== CTNNB1, Catenin beta 1, Macaca fascicularis ==

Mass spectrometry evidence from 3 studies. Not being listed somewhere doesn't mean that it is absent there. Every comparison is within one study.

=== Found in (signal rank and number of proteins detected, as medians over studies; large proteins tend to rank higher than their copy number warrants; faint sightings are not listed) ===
  cerebral cortex | rank 410 of 5300 (1 study)
  spinal cord | rank 410 of 5200 (1 study)
  liver | rank 780 of 4300 (1 study)

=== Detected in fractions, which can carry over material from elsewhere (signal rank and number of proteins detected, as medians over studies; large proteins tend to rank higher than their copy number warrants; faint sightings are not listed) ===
  cerebral cortex, synaptosomes | rank 1400 of 7900 (1 study)